**qdpr-1 Quinoid DihydroPteridine Reductase in Caenorhabditis elegans [Q9XVJ3]**

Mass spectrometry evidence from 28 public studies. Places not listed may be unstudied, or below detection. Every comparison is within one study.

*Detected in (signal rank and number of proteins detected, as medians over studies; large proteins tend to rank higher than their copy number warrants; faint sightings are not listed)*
• young adult | #630 of 4900 (3 studies, 380 to 1600)
• whole body | #570 of 3300 (8 studies, middle half 480 to 950)
• dauer larva | #620 of 3100 (1 study)
• larva | #680 of 3300 (1 study)
• adult worm | #590 of 2100 (1 study)
• whole animal | #900 of 4700 (4 studies, 590 to 2500)
• whole organism | #1000 of 4100 (6 studies, 470 to 3200)
• L4 larva | #870 of 1700 (1 study)
• gonad | #1200 of 2500 (1 study)
• embryo | #1200 of 1900 (1 study)

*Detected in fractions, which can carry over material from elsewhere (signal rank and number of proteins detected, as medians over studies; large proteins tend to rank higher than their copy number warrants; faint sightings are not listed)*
• whole-animal lysate, soluble fraction | #450 of 4000 (1 study)
• whole animal, insoluble fraction | #1100 of 3900 (1 study)

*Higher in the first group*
• adult day 10 vs adult day 1, in single whole adult Caenorhabditis elegans worms: 1.8x (n=10)
• adult day 5 vs adult day 1, in single whole adult Caenorhabditis elegans worms: 2.2x (n=11)
• added Sip1 vs no added chaperone, in insoluble fraction of lysate from non-synchronized hsp-17 deletion Caenorhabditis elegans heated at 37 °C: 2.3x (n=4)
• day 5 vs day 1 of adulthood, wild type, in whole adult C. elegans worms: 2.1x (n=4)
• daf-2(e1370) vs wild type, both at day 15 of adulthood, in whole adult C. elegans worms: 9.1x (n=4)

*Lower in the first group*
• day 6 vs day 0, wild type, in insoluble protein aggregates from Caenorhabditis elegans: 1.7x (n=3)
• day 15 vs day 1 of adulthood, wild type, in whole adult C. elegans worms: 3.9x (n=4)